**Protein content of glycosome-enriched fractions from procyclic Trypanosoma brucei**

Glycosomes are peroxisome-related organelles of trypanosomes that hold most of the glycolytic pathway and several other metabolic routes. They were purified from parental procyclic Trypanosoma brucei by differential centrifugation followed by a sucrose density gradient.

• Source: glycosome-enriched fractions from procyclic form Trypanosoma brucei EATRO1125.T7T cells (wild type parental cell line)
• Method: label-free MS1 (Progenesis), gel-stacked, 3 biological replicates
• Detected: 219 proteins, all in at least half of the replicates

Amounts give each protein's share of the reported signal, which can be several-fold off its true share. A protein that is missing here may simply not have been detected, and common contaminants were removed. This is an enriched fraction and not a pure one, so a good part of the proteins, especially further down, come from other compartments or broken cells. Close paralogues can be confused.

1. Tb927.6.4280:mRNA-p1 (glyceraldehyde 3-phosphate dehydrogenase, glycosomal): 290000 ppm
2. Tb927.2.4210:mRNA-p1 (Phosphoenolpyruvate carboxykinase): 160000 ppm
3. Tb927.9.12590:mRNA-p1 (glycerol kinase, glycosomal): 130000 ppm
4. Tb927.11.6280:mRNA-p1 (pyruvate phosphate dikinase): 89000 ppm
5. Tb927.8.3530:mRNA-p1 (glycerol-3-phosphate dehydrogenase): 83000 ppm
6. Tb927.10.15410:mRNA-p1 (glycosomal malate dehydrogenase): 52000 ppm
7. Tb927.10.5620:mRNA-p1 (fructose-bisphosphate aldolase, glycosomal): 41000 ppm
8. Tb927.11.5520:mRNA-p1 (triosephosphate isomerase): 34000 ppm
9. Tb927.5.930:mRNA-p1 (NADH-dependent fumarate reductase): 29000 ppm
10. Tb927.3.3270:mRNA-p1 (ATP-dependent 6-phosphofructokinase, glycosomal): 15000 ppm
11. Tb927.11.1020:mRNA-p1 (ribokinase, putative): 8800 ppm
12. Tb927.10.16120:mRNA-p1 (inosine-5'-monophosphate dehydrogenase): 8000 ppm
13. Tb927.10.1390:mRNA-p1 (Hypoxanthine-guanine-xanthine phosphoribosyltransferase): 5200 ppm
14. Tb927.11.14780:mRNA-p1 (phosphomannose isomerase): 4700 ppm
15. Tb927.10.2020:mRNA-p1 (hexokinase): 4600 ppm
16. Tb927.6.1500:mRNA-p1 (alkyl-dihydroxyacetone phosphate synthase): 3900 ppm
17. Tb927.8.6170:mRNA-p1 (transketolase, putative): 3700 ppm
18. Tb927.11.11520:mRNA-p1 (glycosomal membrane protein): 3600 ppm
19. Tb927.4.1360:mRNA-p1 (Glucose-6-phosphate 1-epimerase, putative): 3500 ppm
20. Tb927.5.2080:mRNA-p1 (GMP reductase): 2900 ppm
21. Tb927.5.3810:mRNA-p1 (orotidine-5-phosphate decarboxylase/orotate phosphoribosyltransferase, putative): 2800 ppm
22. Tb927.7.7500:mRNA-p1 (thymine-7-hydroxylase, putative): 2100 ppm
23. Tb927.11.900:mRNA-p1 (isocitrate dehydrogenase, putative): 1700 ppm
24. Tb927.1.3830:mRNA-p1 (glucose-6-phosphate isomerase, glycosomal): 1700 ppm
25. Tb927.4.4070:mRNA-p1 (mevalonate kinase, putative): 1600 ppm
26. Tb927.10.9890:mRNA-p1 (hypothetical protein, conserved): 1300 ppm
27. Tb927.7.1790:mRNA-p1 (Adenine phosphoribosyltransferase, putative): 1300 ppm
28. Tb927.8.7170:mRNA-p1 (inositol polyphosphate 1-phosphatase, putative): 970 ppm
29. Tb927.10.240:mRNA-p1 (peroxin 14, putative): 940 ppm
30. Tb927.8.6390:mRNA-p1 (lysophospholipase, putative): 830 ppm
31. Tb927.11.2620:mRNA-p1 (hypothetical protein, conserved): 730 ppm
32. Tb927.7.5680:mRNA-p1 (deoxyribose-phosphate aldolase, putative): 680 ppm
33. Tb927.8.6640:mRNA-p1 (Male sterility protein, putative): 670 ppm
34. Tb927.9.8720:mRNA-p1 (fructose-1,6-bisphosphatase): 650 ppm
35. Tb927.11.1070:mRNA-p1 (glycosomal transporter (GAT3), putative): 590 ppm
36. Tb927.10.5760:mRNA-p1 (adenylate kinase, putative): 590 ppm
37. Tb927.9.11600:mRNA-p1 (glycosomal membrane protein): 560 ppm
38. Tb927.1.720:mRNA-p1 (phosphoglycerate kinase): 560 ppm
39. Tb927.9.11580:mRNA-p1 (glycosomal membrane protein): 530 ppm
40. Tb927.9.6090:mRNA-p1 (PTP1-interacting protein, 39 kDa): 480 ppm
41. Tb927.11.2380:mRNA-p1 (phosphoglycerate kinase, putative): 470 ppm
42. Tb927.5.2650:mRNA-p1 (L-galactonolactone oxidase): 450 ppm
43. TB927.1.5000 (Uncharacterized protein): 440 ppm
44. Tb927.9.6450:mRNA-p1 (peroxisomal membrane protein (Pex16), putative): 430 ppm
45. Tb927.9.4190:mRNA-p1 (fatty acyl CoA syntetase 1): 410 ppm
46. Tb927.9.9000:mRNA-p1 (isopentenyl-diphosphate delta-isomerase (type II)): 400 ppm
47. Tb927.2.4130:mRNA-p1 (enoyl-CoA hydratase/Enoyl-CoA isomerase/3-hydroxyacyl-CoA dehydrogenase, putative): 400 ppm
48. ENCR (Putative enoyl-CoA reductase): 390 ppm
49. Tb927.2.5800:mRNA-p1 (sedoheptulose-1,7-bisphosphatase): 320 ppm
50. Tb927.8.1910:mRNA-p1 (metallo-peptidase, Clan MH, Family M18): 320 ppm
51. Tb927.9.6100:mRNA-p1 (PTP1-interacting protein, 39 kDa): 310 ppm
52. Tb927.10.15850:mRNA-p1 (Peroxisome biogenesis factor 12): 300 ppm
53. Tb927.10.1470:mRNA-p1 (hypoxanthine-guanine phosphoribosyltransferase): 290 ppm
54. Tb927.10.6810:mRNA-p1 (guanylate kinase, putative): 260 ppm
55. Tb927.4.3160:mRNA-p1 (dihydroxyacetone phosphate acyltransferase, putative): 250 ppm
56. Tb927.6.3050:mRNA-p1 (Aldehyde dehydrogenase 3, putative): 250 ppm
57. Tb927.10.2490:mRNA-p1 (glucose-6-phosphate 1-dehydrogenase): 230 ppm
58. Tb11.v5.0818.1-p1 (Peroxisome biogenesis protein 2, putative): 220 ppm
59. Tb927.11.3130:mRNA-p1 (glycosomal transporter (GAT2)): 190 ppm
60. Tb927.10.3080:mRNA-p1 (methionine biosynthetic protein, putative): 190 ppm
61. Tb927.11.7460:mRNA-p1 (luminal binding protein 1 (BiP), putative): 190 ppm
62. Tb927.3.4290:mRNA-p1 (Paraflagellar rod protein 1-1): 180 ppm
63. Tb927.10.10390:mRNA-p1 (trypanothione reductase): 170 ppm
64. Tb927.3.4420:mRNA-p1 (hypothetical protein, conserved): 160 ppm
65. Tb927.1.2340 (alpha tubulin): 150 ppm
66. Tb927.4.2010:mRNA-p1 (acyl-CoA binding protein, putative): 140 ppm
67. Tb927.4.4050:mRNA-p1 (glycosomal transporter (GAT1)): 140 ppm
68. Tb11.v5.0537.1-p1 (polyubiquitin, putative): 130 ppm
69. Tb927.4.1600:mRNA-p1 (AAA domain containing protein, putative): 130 ppm
70. Tb927.10.13130:mRNA-p1 (UTP-glucose-1-phosphate uridylyltransferase): 120 ppm
71. Tb927.11.2520:mRNA-p1 (UDP-n-acetylglucosamine pyrophosphorylase): 120 ppm
72. Tb927.10.2090:mRNA-p1 (elongation factor 1-alpha): 120 ppm
73. Tb927.11.10260:mRNA-p1 (hypothetical protein, conserved): 110 ppm
74. Tb927.5.2370:mRNA-p1 (hydrolase, alpha/beta fold family, putative): 100 ppm
75. Tb927.11.15020:mRNA-p1 (iron superoxide dismutase): 99 ppm
76. Tb927.9.13785:mRNA-p1 (kinetoplastid membrane protein 11-5): 91 ppm
77. Tb927.8.4370:mRNA-p1 (hypothetical protein, conserved): 88 ppm
78. Tb927.3.2410:mRNA-p1 (Peroxisome biogenesis factor 10): 87 ppm
79. Tb927.5.4350:mRNA-p1 (Nudix hydrolase 2): 86 ppm
80. Tb927.5.960:mRNA-p1 (atpase family aaa domain-containing protein 1): 80 ppm
81. Tb927.8.4970:mRNA-p1 (Paraflagellar rod protein 2-1): 77 ppm
82. Tb927.11.11330:mRNA-p1 (heat shock protein 70): 76 ppm
83. Tb927.8.3280:mRNA-p1 (Beta-lactamase superfamily domain containing protein, putative): 65 ppm
84. Tb927.3.3780:mRNA-p1 (tryparedoxin 1a, putative): 63 ppm
85. Tb927.8.7410:mRNA-p1 (calreticulin, putative): 59 ppm
86. Tb927.3.1380:mRNA-p1 (ATP synthase subunit beta, mitochondrial): 58 ppm
87. Tb927.10.1860:mRNA-p1 (hypothetical protein, conserved): 51 ppm
88. Tb927.7.1140:mRNA-p1 (trypanothione/tryparedoxin dependent peroxidase 3): 50 ppm
89. Tb927.8.590:mRNA-p1 (carnitine O-palmitoyltransferase, putative): 49 ppm
90. Tb927.10.11810:mRNA-p1 (hypothetical protein, conserved): 49 ppm
91. Tb927.10.13240:mRNA-p1 (hypothetical protein, conserved): 43 ppm
92. Tb927.9.4230:mRNA-p1 (fatty acyl CoA synthetase 4): 40 ppm
93. Tb927.10.14820:mRNA-p1 (Mitochondrial ADP/ATP carrier protein 5c): 39 ppm
94. Tb927.5.1210:mRNA-p1 (short-chain dehydrogenase, putative): 39 ppm
95. Tb927.10.6910:mRNA-p1 (Sterol methyltransferase, putative): 39 ppm
96. Tb927.6.990:mRNA-p1 (cysteine peptidase, Clan CA, family C1, Cathepsin L-like): 36 ppm
97. Tb927.11.3490:mRNA-p1 (hypothetical protein, conserved): 34 ppm
98. Tb927.11.10020:mRNA-p1 (short-chain dehydrogenase, putative): 32 ppm
99. Tb927.5.1830:mRNA-p1 (lysosomal/endosomal membrane protein p67): 31 ppm
100. Tb927.3.3580:mRNA-p1 (heat shock protein 90, putative): 31 ppm
101. Tb927.10.14720:mRNA-p1 (peroxin 13): 31 ppm
102. Tb927.11.15910:mRNA-p1 (iron superoxide dismutase): 31 ppm
103. Tb927.10.10610:mRNA-p1 (protein tyrosine phosphatase, putative): 29 ppm
104. Tb927.10.8410:mRNA-p1 (hypothetical protein, conserved): 28 ppm
105. Tb927.10.8630:mRNA-p1 (Sucrase/ferredoxin-like, putative): 27 ppm
106. Tb927.6.3740:mRNA-p1 (heat shock 70 kDa protein, mitochondrial precursor, putative): 27 ppm
107. Tb927.8.5970:mRNA-p1 (Cullin 5, putative): 24 ppm
108. Tb927.6.1080:mRNA-p1 (hydroxyacylglutathione hydrolase, putative): 23 ppm
109. Tb927.8.7980:mRNA-p1 (Pyrophosphate-energized vacuolar membrane proton pump 2, putative): 22 ppm
110. Tb927.9.10310:mRNA-p1 (mitochondrial carrier protein 11): 21 ppm
111. Tb927.7.7420:mRNA-p1 (ATP synthase F1, alpha subunit): 19 ppm
112. Tb927.6.2200:mRNA-p1 (DJ-1 family protein, putative): 18 ppm
113. Tb927.3.3610:mRNA-p1 (peroxisomal targeting signal 2 receptor, putative): 17 ppm
114. Tb927.5.1630:mRNA-p1 (hypothetical protein, conserved): 14 ppm
115. Tb11.0580:pseudogenic_transcript-p1 (variant surface glycoprotein (VSG, pseudogene), putative): 14 ppm
116. Tb927.9.2670:mRNA-p1 (Engulfment and cell motility domain-containing protein): 14 ppm
117. Tb927.9.5770:mRNA-p1 (tryparedoxin peroxidase): 14 ppm
118. Tb927.9.11030:mRNA-p1 (cAMP-dependent protein kinase catalytic subunit 2): 13 ppm
119. Tb927.7.3940:mRNA-p1 (mitochondrial carrier protein): 12 ppm
120. Tb927.11.12060:mRNA-p1 (Peroxisomal biogenesis factor 11 (PEX11), putative): 11 ppm
121. Tb927.11.13500:mRNA-p1: 11 ppm
122. Tb927.9.11640:mRNA-p1 (hypothetical protein, conserved): 10 ppm
123. Tb927.8.5460:mRNA-p1 (Flagellar calcium-binding 44 kDa protein): 9.7 ppm
124. Tb927.10.8230:mRNA-p1 (protein disulfide isomerase 2): 9.4 ppm
125. Tb927.10.12840:mRNA-p1 (mitochondrial carrier protein): 8.3 ppm
126. Tb927.7.330:mRNA-p1 (Thioesterase-like superfamily, putative): 8 ppm
127. Tb927.1.4100:mRNA-p1 (cytochrome oxidase subunit IV): 7.8 ppm
128. Tb927.10.2560:mRNA-p1 (mitochondrial malate dehydrogenase): 7.6 ppm
129. Tb927.11.6210:mRNA-p1 (Lanosterol 14-alpha demethylase): 7.5 ppm
130. Tb927.11.3850:mRNA-p1 (AMP deaminase, putative): 6.5 ppm
131. Tb927.8.3270:mRNA-p1 (hypothetical protein): 6.5 ppm
132. Tb927.3.5090:mRNA-p1 (tryparedoxin 2, putative): 6.2 ppm
133. Tb927.10.6400:mRNA-p1 (chaperonin HSP60, mitochondrial precursor): 5.6 ppm
134. Tb927.7.1300:mRNA-p1 (protein disulfide isomerase, putative): 5.4 ppm
135. Tb927.7.3980:mRNA-p1 (tc40 antigen-like): 5 ppm
136. Tb927.8.890:mRNA-p1 (Ras-related protein Rab1A): 5 ppm
137. Tb927.5.2590:mRNA-p1 (Macro domain containing protein, putative): 5 ppm
138. Tb927.6.2790:mRNA-p1 (L-threonine 3-dehydrogenase): 4.6 ppm
139. Tb927.3.4760:mRNA-p1 (dynamin-1-like protein): 4.5 ppm
140. Tb927.7.4070:mRNA-p1 (cysteine peptidase, Clan CA, family C2, putative): 4.4 ppm
141. Tb927.5.1060:mRNA-p1 (mitochondrial processing peptidase, beta subunit, putative): 4.3 ppm
142. Tb927.11.2730:mRNA-p1 (UDP-galactose 4-epimerase): 4.2 ppm
143. Tb927.5.300b (thymine-7-hydroxylase, putative): 3.9 ppm
144. Tb11.v5.0447.1-p1 (Variant Surface Glycoprotein, putative): 3.9 ppm
145. Tb927.7.210:mRNA-p1 (Proline dehydrogenase, mitochondrial): 3.6 ppm
146. Tb927.9.6210:mRNA-p1 (arginine kinase): 3.6 ppm
147. Tb927.8.6080:mRNA-p1 (Glycerophosphoryl diester phosphodiesterase family, putative): 3.3 ppm
148. Tb927.2.2510:mRNA-p1 (Mitochondrial outer membrane protein porin 1): 3.2 ppm
149. Tb927.9.12700:mRNA-p1 (phospholipase A1, putative): 3.1 ppm
150. Tb927.11.13250:mRNA-p1 (eukaryotic translation initiation factor 2 gamma, putative): 3.1 ppm
151. Tb927.11.3980:mRNA-p1 (metallo-peptidase, Clan ME, Family M16): 3.1 ppm
152. Tb927.9.3170:mRNA-p1 (cytochrome oxidase subunit V): 2.9 ppm
153. Tb927.4.1300:mRNA-p1 (amidinotransferase, putative): 2.8 ppm
154. Tb927.2.280:mRNA-p1 (retrotransposon hot spot protein 2 (RHS2), putative): 2.7 ppm
155. Tb927.7.1130:mRNA-p1 (trypanothione/tryparedoxin dependent peroxidase 2): 2.3 ppm
156. Tb927.7.1730:mRNA-p1 (60S ribosomal protein L7, putative): 2.2 ppm
157. Tb927.9.1720:mRNA-p1 (peroxisomal membrane protein 4, putative): 2.1 ppm
158. Tb927.11.6330:mRNA-p1 (6-phosphogluconolactonase): 2.1 ppm
159. Tb927.9.14070:mRNA-p1 (short-chain dehydrogenase, putative): 2.1 ppm
160. Tb927.2.470:mRNA-p1 (retrotransposon hot spot protein 4 (RHS4), putative): 2 ppm
161. Tb927.3.3770:mRNA-p1 (paraflagellar rod component, putative): 1.7 ppm
162. Tb927.11.9980:mRNA-p1 (2-oxoglutarate dehydrogenase E1 component, putative): 1.5 ppm
163. Tb927.6.4980:mRNA-p1 (40S ribosomal protein S14): 1.5 ppm
164. Tb927.9.5900:mRNA-p1 (glutamate dehydrogenase): 1.4 ppm
165. Tb927.10.11300:mRNA-p1 (paraflagellar rod component, putative): 1.4 ppm
166. Tb927.11.1100:mRNA-p1 (cysteine peptidase, Clan CA, family C2, putative): 1.3 ppm
167. Tb927.10.3210:mRNA-p1 (delta-1-pyrroline-5-carboxylate dehydrogenase, putative): 1.3 ppm
168. Tb927.11.9860:mRNA-p1 (EF-hand domain pair, putative): 1.2 ppm
169. Tb927.2.2160:mRNA-p1 (paraflagellar rod component, putative): 1.1 ppm
170. Tb11.0400 (P27 protein, putative): 1.1 ppm
171. TB927.1.120 (retrotransposon hot spot protein 4 (RHS4), putative): 1.1 ppm
172. Tb927.11.2690:mRNA-p1 (Succinyl-CoA:3-ketoacid coenzyme A transferase, mitochondrial): 1 ppm
173. Tb927.7.540:mRNA-p1 (chaperone protein DnaJ, putative): 0.99 ppm
174. Tb927.10.3930:mRNA-p1 (40S ribosomal protein S3A, putative): 0.99 ppm
175. Tb927.11.13020:mRNA-p1 (calmodulin): 0.99 ppm
176. Tb927.2.450:mRNA-p1 (retrotransposon hot spot protein 4 (RHS4), putative): 0.96 ppm
177. Tb927.8.6660:mRNA-p1 (paraflagellar rod component, putative): 0.96 ppm
178. Tb927.7.1040:mRNA-p1 (40S ribosomal protein S16, putative): 0.89 ppm
179. Tb927.8.6240:mRNA-p1 (STOP axonemal protein): 0.87 ppm
180. Tb927.3.2230:mRNA-p1 (succinyl-CoA synthetase alpha subunit, putative): 0.86 ppm
181. Tb927.10.4560:mRNA-p1 (elongation factor 2): 0.85 ppm
182. Tb927.10.180:mRNA-p1 (ATP synthase F1 subunit gamma protein, putative): 0.82 ppm
183. Tb927.10.5330:mRNA-p1 (40S ribosomal protein S18, putative): 0.79 ppm
184. Tb927.11.2410:mRNA-p1 (Flabarin, putative): 0.72 ppm
185. Tb927.10.9570:mRNA-p1 (paraflagellar rod component, putative): 0.69 ppm
186. Tb927.10.7570:mRNA-p1 (dihydrolipoamide acetyltransferase E2 subunit, putative): 0.69 ppm
187. Tb927.9.10770:mRNA-p1 (polyadenylate-binding protein 2): 0.67 ppm
188. Tb927.9.6070:mRNA-p1 (40S ribosomal protein S3, putative): 0.66 ppm
189. Tb927.11.11680:mRNA-p1 (2-oxoglutarate dehydrogenase E2 component, putative): 0.58 ppm
190. Tb927.9.2470:mRNA-p1 (nucleolar protein): 0.58 ppm
191. Tb927.11.16730:mRNA-p1 (dihydrolipoyl dehydrogenase): 0.57 ppm
192. Tb927.9.8950:mRNA-p1 (metallo- peptidase, Clan M- Family M48): 0.55 ppm
193. Tb11.v5.0713.1-p1 (Retrotransposon hot spot protein 6 (RHS6), putative): 0.53 ppm
194. Tb927.11.14880:mRNA-p1 (Paraflagellar Rod Proteome Component 9, putative): 0.52 ppm
195. Tb927.8.5640:mRNA-p1 (putative succinate dehydrogenase subunit): 0.5 ppm
196. Tb927.11.1450:mRNA-p1 (2-oxoglutarate dehydrogenase E1 component, putative): 0.45 ppm
197. Tb927.11.2050:mRNA-p1 (60S acidic ribosomal protein P0, putative): 0.41 ppm
198. Tb927.3.3460:mRNA-p1 (succinate dehydrogenase flavoprotein subunit, putative): 0.41 ppm
199. Tb927.7.3440:mRNA-p1 (I/6 autoantigen): 0.39 ppm
200. Tb927.11.3240:mRNA-p1 (T-complex protein 1, zeta subunit, putative): 0.37 ppm
201. Tb927.11.11010:mRNA-p1 (hypothetical protein, conserved): 0.27 ppm
202. Tb927.9.4680:mRNA-p1 (Eukaryotic initiation factor 4A-1): 0.25 ppm
203. Tb927.10.7410:mRNA-p1 (succinyl-CoA ligase): 0.25 ppm
204. Tb927.8.1550:mRNA-p1 (paraflagellar rod component, putative): 0.24 ppm
205. Tb927.11.14250:mRNA-p1 (T-complex protein 1, epsilon subunit, putative): 0.22 ppm
206. Tb927.11.10790:mRNA-p1 (40S ribosomal protein SA, putative): 0.21 ppm
207. Tb927.11.3590:mRNA-p1 (40S ribosomal protein S4, putative): 0.21 ppm
208. Tb927.10.3990:mRNA-p1: 0.19 ppm
209. Tb927.10.8030:mRNA-p1 (Mitochondrial ATP synthase subunit 5): 0.14 ppm
210. TB927.1.2670 (paralyzed flagella 16): 0.13 ppm
211. Tb927.2.820:pseudogenic_transcript-p1 (retrotransposon hot spot protein 1 (RHS1), interrupted): 0.11 ppm
212. Tb927.10.14600:mRNA-p1 (40S ribosomal protein S2, putative): 0.1 ppm
213. Tb927.3.1790:mRNA-p1 (pyruvate dehydrogenase E1 beta subunit, putative): 0.087 ppm, seen in 2 of 3
214. Tb11.v5.0404.1-p1 (hypothetical protein, conserved): 0.085 ppm
215. Tb927.5.4480:mRNA-p1 (paraflagellar rod component par4, putative): 0.067 ppm, seen in 2 of 3
216. Tb927.1.180 (retrotransposon hot spot protein 1 (RHS1), putative): 0.061 ppm
217. Tb927.10.2190:mRNA-p1 (Protein of unknown function (DUF667), putative): 0.039 ppm, seen in 2 of 3
218. Tb927.5.295b (retrotransposon hotspot (RHS) protein 1): 0.024 ppm
219. Tb927.10.10140:mRNA-p1 (paraflagellar rod component, putative): 0.012 ppm, seen in 2 of 3

Glycosomal glyceraldehyde 3-phosphate dehydrogenase, phosphoenolpyruvate carboxykinase, glycerol kinase, pyruvate phosphate dikinase and glycerol-3-phosphate dehydrogenase dominate, followed by other glycolytic enzymes and the NADH-dependent fumarate reductase. Purine salvage enzymes, pentose phosphate enzymes, sterol-pathway enzymes, peroxins and glycosomal membrane transporters are also present. Mitochondrial proteins such as porin and mitochondrial HSP70 appear only at trace levels, indicating a well-enriched fraction.